Arabidopsis thaliana VCL1 Protein VACUOLELESS1

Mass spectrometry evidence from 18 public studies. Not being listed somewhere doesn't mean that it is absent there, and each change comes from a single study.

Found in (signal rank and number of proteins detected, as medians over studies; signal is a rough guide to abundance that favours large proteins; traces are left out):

- root [rank 1800 of 5700 (6 studies, 1300 to 2900)]
- leaf epidermis (Arabidopsis thaliana with Fusarium graminearum) [rank 2100 of 3600 (1 study)]
- seedling [rank 2900 of 5600 (6 studies, 2200 to 3200)]
- cell suspension culture [rank 2700 of 4800 (1 study)]
- seed [rank 3600 of 7800 (1 study)]
- whole plant [rank 4300 of 8400 (2 studies, 4000 to 4600)]

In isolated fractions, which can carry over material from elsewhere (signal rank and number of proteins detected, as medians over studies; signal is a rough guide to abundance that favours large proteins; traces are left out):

- seed, polysomes [rank 1400 of 5300 (1 study)]

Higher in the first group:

- Arabidopsis thaliana Col-0 plants; nitrogen starvation vs control with nitrogen: 1.7× (n=4)

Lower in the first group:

- Arabidopsis thaliana plants; nitrogen starvation vs control with nitrogen, in atg5 knockout: 3.2× (n=4)
- Arabidopsis thaliana plants; nitrogen starvation vs control with nitrogen, in atg8 nine-gene mutant: 2× (n=4)

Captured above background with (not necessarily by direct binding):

- GFP-trap pull-downs from rosette leaves of Arabidopsis thaliana 6 h after Pf0-1 avrRps4 infiltration; SAG101-YFP pull-down vs YFP alone: quantified only in SAG101 WT (n=4)